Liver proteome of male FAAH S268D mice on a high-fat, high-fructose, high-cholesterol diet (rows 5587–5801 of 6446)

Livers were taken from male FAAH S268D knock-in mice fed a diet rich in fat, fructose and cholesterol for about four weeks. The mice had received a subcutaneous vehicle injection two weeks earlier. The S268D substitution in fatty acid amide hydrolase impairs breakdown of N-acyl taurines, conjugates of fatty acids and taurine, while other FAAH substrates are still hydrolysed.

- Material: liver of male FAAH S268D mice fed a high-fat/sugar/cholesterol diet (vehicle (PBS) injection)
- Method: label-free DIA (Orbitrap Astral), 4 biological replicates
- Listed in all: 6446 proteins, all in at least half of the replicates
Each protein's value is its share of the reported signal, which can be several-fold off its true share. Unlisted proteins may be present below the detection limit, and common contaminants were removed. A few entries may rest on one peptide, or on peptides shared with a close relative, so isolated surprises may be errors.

5587. Igkv4-63 Immunoglobulin kappa variable 4-63: 2.3 ppm, detected in 3 of 4
5588. Dph1 2-(3-amino-3-carboxypropyl)histidine synthase subunit 1: 2.3 ppm
5589. Senp3 Sentrin-specific protease 3: 2.3 ppm
5590. Git2 ARF GTPase-activating protein GIT2: 2.3 ppm
5591. Card6 Caspase recruitment domain family, member 6: 2.3 ppm
5592. Paxbp1 PAX3- and PAX7-binding protein 1: 2.3 ppm
5593. Dhx32 Putative pre-mRNA-splicing factor ATP-dependent RNA helicase DHX32: 2.3 ppm
5594. Dus2 tRNA-dihydrouridine(20) synthase [NAD(P)+]-like: 2.3 ppm
5595. Cnot7 CCR4-NOT transcription complex subunit 7: 2.3 ppm
5596. Lrrc41 Leucine-rich repeat-containing protein 41: 2.3 ppm
5597. Tiam2 Rho guanine nucleotide exchange factor TIAM2: 2.3 ppm
5598. Btaf1 B-TFIID TATA-box binding protein associated factor 1: 2.3 ppm
5599. Tmem165 Putative divalent cation/proton antiporter TMEM165: 2.3 ppm
5600. Ier5 Immediate early response gene 5 protein: 2.3 ppm
5601. Impa2 Inositol monophosphatase 2: 2.3 ppm
5602. Tubgcp4 Gamma-tubulin complex component 4: 2.3 ppm
5603. Secisbp2 Selenocysteine insertion sequence-binding protein 2: 2.3 ppm
5604. Rpusd4 Pseudouridylate synthase RPUSD4, mitochondrial: 2.3 ppm
5605. Mybpc2 Myosin-binding protein C, fast-type: 2.3 ppm, detected in 2 of 4
5606. S100a8 Protein S100-A8: 2.3 ppm
5607. Fgfr1op2 FGFR1 oncogene partner 2 homolog: 2.3 ppm
5608. Lad1 Ladinin-1: 2.3 ppm
5609. Urm1 Ubiquitin-related modifier 1: 2.3 ppm
5610. Edem2 ER degradation-enhancing alpha-mannosidase-like protein 2: 2.3 ppm
5611. Itga2b Integrin alpha-IIb: 2.3 ppm
5612. Ibtk Inhibitor of Bruton tyrosine kinase: 2.3 ppm
5613. Specc1l Cytospin-A: 2.3 ppm
5614. Ankrd17 Ankyrin repeat domain-containing protein 17: 2.3 ppm
5615. Ebna1bp2 Probable rRNA-processing protein EBP2: 2.3 ppm
5616. Igkv8-24 Immunoglobulin kappa chain variable 8-24: 2.3 ppm
5617. Atp6v0a2 V-type proton ATPase 116 kDa subunit a 2: 2.3 ppm, detected in 3 of 4
5618. Sowahc Ankyrin repeat domain-containing protein SOWAHC: 2.3 ppm
5619. Thada tRNA (32-2'-O)-methyltransferase regulator THADA: 2.3 ppm
5620. Gucy1a1 Guanylate cyclase soluble subunit alpha-1: 2.3 ppm
5621. Agrn Agrin: 2.3 ppm
5622. Rnaseh2c Ribonuclease H2 subunit C: 2.3 ppm
5623. Tubgcp3 Gamma-tubulin complex component 3: 2.2 ppm
5624. Prp4k Serine/threonine-protein kinase PRP4 homolog: 2.2 ppm
5625. Mtrf1l Peptide chain release factor 1-like, mitochondrial: 2.2 ppm
5626. Smtn Smoothelin: 2.2 ppm
5627. Tbc1d10b TBC1 domain family member 10B: 2.2 ppm
5628. Dennd6a Protein DENND6A: 2.2 ppm
5629. Coa5 Cytochrome c oxidase assembly factor 5: 2.2 ppm
5630. Habp2 Factor VII-activating protease: 2.2 ppm, detected in 3 of 4
5631. Akap8l A-kinase anchor protein 8-like: 2.2 ppm
5632. Ube2o (E3-independent) E2 ubiquitin-conjugating enzyme UBE2O: 2.2 ppm
5633. Wdr55 WD repeat-containing protein 55: 2.2 ppm
5634. Rgs10 Regulator of G-protein signaling 10: 2.2 ppm
5635. Ap5z1 AP-5 complex subunit zeta-1: 2.2 ppm
5636. Ppm1l Protein phosphatase 1L: 2.2 ppm
5637. Ints3 Integrator complex subunit 3: 2.2 ppm
5638. Paxx Protein PAXX: 2.2 ppm
5639. Stk39 STE20/SPS1-related proline-alanine-rich protein kinase: 2.2 ppm
5640. Dxo Decapping and exoribonuclease protein: 2.2 ppm
5641. Sms Spermine synthase: 2.2 ppm
5642. Slc39a11 Zinc transporter ZIP11: 2.2 ppm
5643. Gba2 Non-lysosomal glucosylceramidase: 2.2 ppm
5644. Pde6d Retinal rod rhodopsin-sensitive cGMP 3',5'-cyclic phosphodiesterase subunit delta: 2.2 ppm
5645. Cnot8 CCR4-NOT transcription complex subunit 8: 2.2 ppm
5646. Psen2 Presenilin-2: 2.2 ppm
5647. Smchd1 Structural maintenance of chromosomes flexible hinge domain-containing protein 1: 2.2 ppm
5648. Rtf2 Replication termination factor 2: 2.2 ppm
5649. Rpain RPA-interacting protein: 2.2 ppm
5650. Spast Spastin: 2.2 ppm
5651. Als2cl ALS2 C-terminal-like protein: 2.2 ppm
5652. Pyroxd2 Pyridine nucleotide-disulfide oxidoreductase domain-containing protein 2: 2.2 ppm
5653. Prkci Protein kinase C iota type: 2.2 ppm
5654. Arhgef18 Rho guanine nucleotide exchange factor 18: 2.2 ppm
5655. Gngt2 Guanine nucleotide-binding protein G(I)/G(S)/G(O) subunit gamma-T2: 2.2 ppm
5656. Pom121 Nuclear envelope pore membrane protein POM 121: 2.2 ppm
5657. Itga3 Integrin alpha-3: 2.2 ppm
5658. Mrpl33 Large ribosomal subunit protein bL33m: 2.2 ppm
5659. Fryl FRY like transcription coactivator: 2.2 ppm
5660. Lztr1 Leucine-zipper-like transcriptional regulator 1: 2.2 ppm
5661. Akt1 RAC-alpha serine/threonine-protein kinase: 2.2 ppm
5662. Thoc6 THO complex subunit 6 homolog: 2.2 ppm
5663. Fat1 FAT atypical cadherin 1: 2.2 ppm
5664. Ubl3 Ubiquitin-like protein 3: 2.2 ppm
5665. Arhgef11 Rho guanine nucleotide exchange factor 11: 2.2 ppm
5666. Srebf1 Sterol regulatory element-binding protein 1: 2.2 ppm
5667. Ptgis Prostacyclin synthase: 2.2 ppm
5668. Mios GATOR2 complex protein MIOS: 2.2 ppm
5669. Casp1 Caspase-1: 2.2 ppm
5670. Ttc13 Tetratricopeptide repeat domain 13: 2.2 ppm
5671. Syne1 Nesprin-1: 2.2 ppm
5672. Parg Poly(ADP-ribose) glycohydrolase: 2.2 ppm
5673. Adam9 Disintegrin and metalloproteinase domain-containing protein 9: 2.2 ppm
5674. Ppp6r2 Serine/threonine-protein phosphatase 6 regulatory subunit 2: 2.2 ppm
5675. Alg14 UDP-N-acetylglucosamine transferase subunit ALG14: 2.2 ppm
5676. Irf2bpl Probable E3 ubiquitin-protein ligase IRF2BPL: 2.1 ppm
5677. Myh7 Myosin-7: 2.1 ppm, detected in 3 of 4
5678. Prpf39 Pre-mRNA-processing factor 39: 2.1 ppm
5679. Zc3h7a Zinc finger CCCH type containing 7 A: 2.1 ppm
5680. Gys1 Glycogen [starch] synthase, muscle: 2.1 ppm
5681. Nosip Nitric oxide synthase-interacting protein: 2.1 ppm
5682. Jpt1 Jupiter microtubule associated homolog 1: 2.1 ppm
5683. Ndc1 Nucleoporin NDC1: 2.1 ppm
5684. Erbb3 Receptor tyrosine-protein kinase erbB-3: 2.1 ppm
5685. Pnpla7 Patatin-like phospholipase domain-containing protein 7: 2.1 ppm
5686. Zg16 Zymogen granule membrane protein 16: 2.1 ppm
5687. Pofut1 GDP-fucose protein O-fucosyltransferase 1: 2.1 ppm
5688. Cox18 Cytochrome c oxidase assembly protein COX18, mitochondrial: 2.1 ppm, detected in 3 of 4
5689. Arsg Arylsulfatase G: 2.1 ppm
5690. Thoc5 THO complex subunit 5 homolog: 2.1 ppm
5691. Pgs1 CDP-diacylglycerol--glycerol-3-phosphate 3-phosphatidyltransferase, mitochondrial: 2.1 ppm, detected in 3 of 4
5692. Stag2 Cohesin subunit SA-2: 2.1 ppm
5693. Gkap1 G kinase-anchoring protein 1: 2.1 ppm
5694. Phax Phosphorylated adapter RNA export protein: 2.1 ppm
5695. Sh3pxd2b SH3 and PX domain-containing protein 2B: 2.1 ppm, detected in 3 of 4
5696. Smpd4 Sphingomyelin phosphodiesterase 4: 2.1 ppm
5697. Iqsec1 IQ motif and SEC7 domain-containing protein 1: 2.1 ppm
5698. Q99KU6 Bombesin receptor-activated protein C6orf89 homolog: 2.1 ppm
5699. Atp8a1 Phospholipid-transporting ATPase IA: 2.1 ppm, detected in 3 of 4
5700. Exd2 Exonuclease 3'-5' domain-containing protein 2: 2.1 ppm
5701. Prkcb Protein kinase C beta type: 2.1 ppm
5702. Cic Protein capicua homolog: 2.1 ppm
5703. Dnaaf10 Dynein axonemal assembly factor 10: 2.1 ppm
5704. Pdlim3 PDZ and LIM domain protein 3: 2.1 ppm
5705. Atp6ap2 Renin receptor: 2.1 ppm
5706. Setd7 Histone-lysine N-methyltransferase SETD7: 2.1 ppm
5707. Epb41l1 Band 4.1-like protein 1: 2.1 ppm
5708. Gramd2b GRAM domain-containing protein 2B: 2.1 ppm
5709. Phgdh D-3-phosphoglycerate dehydrogenase: 2.1 ppm
5710. Phldb1 Pleckstrin homology-like domain family B member 1: 2.1 ppm
5711. Elmo1 Engulfment and cell motility protein 1: 2.1 ppm
5712. Sec22a Vesicle-trafficking protein SEC22a: 2.1 ppm
5713. Klhdc4 Kelch domain-containing protein 4: 2.1 ppm
5714. Ckmt2 Creatine kinase S-type, mitochondrial: 2.1 ppm, detected in 3 of 4
5715. Dctn6 Dynactin subunit 6: 2.1 ppm
5716. Cyb561d2 Transmembrane reductase CYB561D2: 2.1 ppm
5717. Lnpep Leucyl-cystinyl aminopeptidase: 2.1 ppm
5718. Mafg Transcription factor MafG: 2.1 ppm
5719. Nipbl Nipped-B-like protein: 2.1 ppm
5720. Inpp5d Phosphatidylinositol 3,4,5-trisphosphate 5-phosphatase 1: 2.1 ppm
5721. Rpp30 Ribonuclease P protein subunit p30: 2.1 ppm
5722. Nvl Nuclear valosin-containing protein-like: 2.1 ppm
5723. Arhgef40 Rho guanine nucleotide exchange factor 40: 2.1 ppm
5724. Ganc Neutral alpha-glucosidase C: 2.1 ppm
5725. Mon1b Vacuolar fusion protein MON1 homolog B: 2.1 ppm
5726. Prkrip1 PRKR-interacting protein 1: 2.1 ppm
5727. Oit3 Oncoprotein-induced transcript 3 protein: 2.1 ppm
5728. Ighv7-1 Immunoglobulin heavy variable 7-1: 2 ppm, detected in 3 of 4
5729. Nabp2 SOSS complex subunit B1: 2 ppm
5730. Arhgef2 Rho guanine nucleotide exchange factor 2: 2 ppm
5731. Crtc3 CREB-regulated transcription coactivator 3: 2 ppm
5732. Ipo11 Importin-11: 2 ppm
5733. Plp2 Proteolipid protein 2: 2 ppm
5734. Telo2 Telomere length regulation protein TEL2 homolog: 2 ppm
5735. Mtnd5 NADH-ubiquinone oxidoreductase chain 5: 2 ppm
5736. Nek6 Serine/threonine-protein kinase Nek6: 2 ppm
5737. Rcsd1 CapZ-interacting protein: 2 ppm
5738. Sipa1 Signal-induced proliferation-associated protein 1: 2 ppm
5739. Srek1 Splicing regulatory glutamine/lysine-rich protein 1: 2 ppm
5740. Ston1 Stonin-1: 2 ppm
5741. Rnf135 E3 ubiquitin-protein ligase RNF135: 2 ppm
5742. Scyl3 Protein-associating with the carboxyl-terminal domain of ezrin: 2 ppm
5743. Thnsl1 Threonine synthase-like 1: 2 ppm
5744. Camsap3 Calmodulin-regulated spectrin-associated protein 3: 2 ppm
5745. Gtf2e2 General transcription factor IIE subunit 2: 2 ppm
5746. Ash2l Set1/Ash2 histone methyltransferase complex subunit ASH2: 2 ppm
5747. Cfap36 Cilia- and flagella-associated protein 36: 2 ppm
5748. Rbm4 RNA-binding protein 4: 2 ppm
5749. Dennd4a DENN domain containing 4A: 2 ppm
5750. Slc23a1 Solute carrier family 23 member 1: 2 ppm
5751. Ptprj Receptor-type tyrosine-protein phosphatase eta: 2 ppm
5752. Rpap3 RNA polymerase II-associated protein 3: 2 ppm
5753. Adgrl2 Adhesion G protein-coupled receptor L2: 2 ppm
5754. Mzt1 Mitotic-spindle organizing protein 1: 2 ppm
5755. Ell RNA polymerase II elongation factor ELL: 2 ppm
5756. Myo9b Unconventional myosin-IXb: 2 ppm
5757. Uqcc6 Ubiquinol-cytochrome c reductase complex assembly factor 6: 2 ppm
5758. Crygn Gamma-crystallin N: 2 ppm
5759. Palm Paralemmin-1: 2 ppm
5760. Pag1 Phosphoprotein associated with glycosphingolipid-enriched microdomains 1: 2 ppm
5761. Arhgap25 Rho GTPase-activating protein 25: 2 ppm
5762. Myo19 Unconventional myosin-XIX: 2 ppm
5763. Ints6 Integrator complex subunit 6: 2 ppm
5764. Mindy3 Ubiquitin carboxyl-terminal hydrolase MINDY-3: 2 ppm
5765. Plekhg3 Pleckstrin homology domain-containing family G member 3: 2 ppm
5766. Mndal Myeloid cell nuclear differentiation antigen-like protein: 2 ppm, detected in 3 of 4
5767. Gab1 GRB2-associated-binding protein 1: 2 ppm
5768. Magi3 Membrane-associated guanylate kinase, WW and PDZ domain-containing protein 3: 2 ppm
5769. Fndc3b Fibronectin type III domain-containing protein 3B: 2 ppm
5770. Rngtt mRNA-capping enzyme: 2 ppm
5771. Arhgap29 Rho GTPase-activating protein 29: 2 ppm
5772. Zscan26 Zinc finger and SCAN domain-containing protein 26: 2 ppm
5773. Brat1 Integrator complex assembly factor BRAT1: 2 ppm
5774. Usp3 Ubiquitin carboxyl-terminal hydrolase 3: 2 ppm
5775. Paox Peroxisomal N(1)-acetyl-spermine/spermidine oxidase: 2 ppm
5776. Nol11 Nucleolar protein 11: 1.9 ppm
5777. Ighv4-1 Immunoglobulin heavy variable 4-1: 1.9 ppm
5778. Naalad2 N-acetylated-alpha-linked acidic dipeptidase 2: 1.9 ppm
5779. Mkln1 Muskelin: 1.9 ppm
5780. Plxnd1 Plexin-D1: 1.9 ppm
5781. Itfg2 KICSTOR complex protein ITFG2: 1.9 ppm
5782. Rdh5 Retinol dehydrogenase 5: 1.9 ppm
5783. Cwc27 Spliceosome-associated protein CWC27 homolog: 1.9 ppm
5784. R3hdm2 R3H domain-containing protein 2: 1.9 ppm
5785. Akap10 A-kinase anchor protein 10, mitochondrial: 1.9 ppm
5786. Actn3 Alpha-actinin-3: 1.9 ppm
5787. Dmxl1 DmX-like protein 1: 1.9 ppm
5788. Clasp1 CLIP-associating protein 1: 1.9 ppm
5789. Lcp2 Lymphocyte cytosolic protein 2: 1.9 ppm
5790. Gtf3c1 General transcription factor 3C polypeptide 1: 1.9 ppm
5791. Mcm7 DNA replication licensing factor MCM7: 1.9 ppm
5792. Znf592 Zinc finger protein 592: 1.9 ppm
5793. Lmcd1 LIM and cysteine-rich domains protein 1: 1.9 ppm
5794. Lmbrd2 G-protein coupled receptor-associated protein LMBRD2: 1.9 ppm
5795. Dido1 Death-inducer obliterator 1: 1.9 ppm
5796. Cd300a CMRF35-like molecule 8: 1.9 ppm
5797. Anks1a Ankyrin repeat and SAM domain-containing protein 1A: 1.9 ppm
5798. Eral1 GTPase Era, mitochondrial: 1.9 ppm
5799. Rce1 CAAX prenyl protease 2: 1.9 ppm
5800. F8a1 40-kDa huntingtin-associated protein: 1.9 ppm
5801. Cdkn2aipnl CDKN2AIP N-terminal-like protein: 1.9 ppm, detected in 3 of 4